Fasting plasma metabolites in obese non-diabetic African-American women measured by GC-TOF MS

Blood plasma was drawn by venipuncture after a 12–13 hour overnight fast from obese African-American women without diabetes. Volunteers kept their usual diet and avoided deliberate exercise for three days beforehand. Small polar metabolites, fatty acids and sterols were extracted, chemically derivatized and measured by gas chromatography coupled to time-of-flight mass spectrometry.

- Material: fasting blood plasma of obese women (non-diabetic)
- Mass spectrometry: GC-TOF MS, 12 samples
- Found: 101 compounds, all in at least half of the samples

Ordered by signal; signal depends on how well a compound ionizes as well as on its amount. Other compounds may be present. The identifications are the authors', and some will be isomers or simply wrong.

| Rank | Molecule |
| --- | --- |
| 1 | Oxalic acid |
| 2 | Phosphoric acid |
| 3 | Glucose |
| 4 | Urea |
| 5 | Cholesterol |
| 6 | Stearic acid |
| 7 | Glutamine |
| 8 | Ethanolamine |
| 9 | Lactic acid |
| 10 | Alanine |
| 11 | Glycine |
| 12 | Valine |
| 13 | Fructose |
| 14 | Tyrosine |
| 15 | Lysine |
| 16 | Tryptophan |
| 17 | Citric acid |
| 18 | Glycerol |
| 19 | Uric acid |
| 20 | Isoleucine |
| 21 | Proline |
| 22 | Leucine |
| 23 | Threonine |
| 24 | Arginine or Ornithine |
| 25 | Serine |
| 26 | 2-Hydroxybutyric acid |
| 27 | Palmitic acid |
| 28 | Pelargonic acid |
| 29 | Phenylalanine |
| 30 | N-Methylalanine |
| 31 | Histidine |
| 32 | myo-Inositol |
| 33 | Creatinine |
| 34 | Benzoic acid |
| 35 | Arachidonic acid |
| 36 | Cystine |
| 37 | Glutamic acid |
| 38 | Glyceric acid |
| 39 | Asparagine |
| 40 | Glycerol 3-phosphate |
| 41 | Cysteine |
| 42 | alpha-Tocopherol |
| 43 | Benzyl alcohol |
| 44 | Methionine |
| 45 | 4-Hydroxyproline |
| 46 | Pyrophosphate |
| 47 | Mannitol |
| 48 | Heptadecanoic acid |
| 49 | Arachidic acid |
| 50 | Lauric acid |
| 51 | 3-Hydroxybutyric acid |
| 52 | Oleic acid |
| 53 | Citrulline |
| 54 | Glycolic acid |
| 55 | Behenic acid |
| 56 | Pseudouridine |
| 57 | 2-Deoxyerythritol |
| 58 | gamma-Tocopherol |
| 59 | Linoleic acid |
| 60 | Isothreonic acid |
| 61 | MG 18:1 |
| 62 | Succinic acid |
| 63 | Palmitoleic acid |
| 64 | Threonic acid |
| 65 | Myristic acid |
| 66 | Ornithine |
| 67 | 2-Ketoisocaproic acid |
| 68 | 2-Hydroxyvaleric acid |
| 69 | Xylose |
| 70 | Aspartic acid |
| 71 | Indole-3-acetic acid |
| 72 | Lignoceric acid |
| 73 | Taurine |
| 74 | Erythritol |
| 75 | Fumaric acid |
| 76 | Shikimic acid |
| 77 | Putrescine |
| 78 | Indole-3-lactic acid |
| 79 | Gluconic acid |
| 80 | Adipic acid |
| 81 | MG 18:0 |
| 82 | Levoglucosan |
| 83 | 1-Hexadecanol |
| 84 | Phosphoethanolamine |
| 85 | Glucuronic acid |
| 86 | MG 16:0 |
| 87 | 2-Oxoglutaric acid |
| 88 | Isonicotinic acid |
| 89 | beta-Tocopherol |
| 90 | Maltose |
| 91 | Cysteinylglycine |
| 92 | Inulobiose |
| 93 | Aconitic acid |
| 94 | 2,5-Dihydroxypyrazine |
| 95 | Uridine |
| 96 | Glycerol 2-phosphate |
| 97 | Sucrose |
| 98 | Kynurenine |
| 99 | 2-Oxogluconic acid |
| 100 | Lathosterol |
| 101 | 2-Aminoadipic acid |

The top of the list is typical of fasting plasma, with glucose, urea, cholesterol, lactate and the abundant amino acids glutamine, alanine, glycine and valine. A few entries, such as benzoic acid and benzyl alcohol, more likely reflect diet, the environment or the laboratory than human metabolism.